AT4g21580/F18E5_200 (F18E5.200), Arabidopsis thaliana [O65423]

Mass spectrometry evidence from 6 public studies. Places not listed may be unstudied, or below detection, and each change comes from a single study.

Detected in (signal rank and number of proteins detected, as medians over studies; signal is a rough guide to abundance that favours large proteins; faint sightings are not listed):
- seed; rank 380 of 4600 (2 studies, 320 to 450)
- whole plant; rank 2500 of 10000 (1 study)

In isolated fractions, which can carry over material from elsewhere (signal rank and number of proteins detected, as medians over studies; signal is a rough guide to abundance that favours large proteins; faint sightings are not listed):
- seed, monosomes; rank 900 of 6300 (1 study)
- seed, polysomes; rank 1000 of 5300 (1 study)

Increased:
- rosette leaves of hydroponically grown Arabidopsis thaliana Col-0 plants; iron deficiency vs control: 1.7-fold (n=4)
- rosette leaves of hydroponically grown Arabidopsis thaliana Col-0 plants; simultaneous copper and iron deficiency vs control: 1.9-fold (n=4)
- seeds of Arabidopsis thaliana accession Cvi-0; imbibed (48 h) vs after-ripened seeds, monosomal fraction: 1.6-fold (n=3)
- seeds of Arabidopsis thaliana accession Cvi-0 vs seeds of Arabidopsis thaliana accession Col-0; Cvi-0 vs Col-0, imbibed seeds, monosomal fraction: 3.6-fold (n=3)
- seeds of Arabidopsis thaliana accession Cvi-0 vs seeds of Arabidopsis thaliana accession Col-0; Cvi-0 vs Col-0, imbibed seeds, polysomal fraction: 2.8-fold (n=3)
- whole Arabidopsis thaliana plants; var1-1 mutant vs wild type, under cold stress at 12 °C: 1.8-fold (n=3)

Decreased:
- seeds of Arabidopsis thaliana Col-0; 48 h vs 26 h after imbibition: 3-fold (n=3)
- seeds of Arabidopsis thaliana accession Col-0; imbibed (48 h) vs freshly harvested seeds, polysomal fraction: 3-fold (n=3)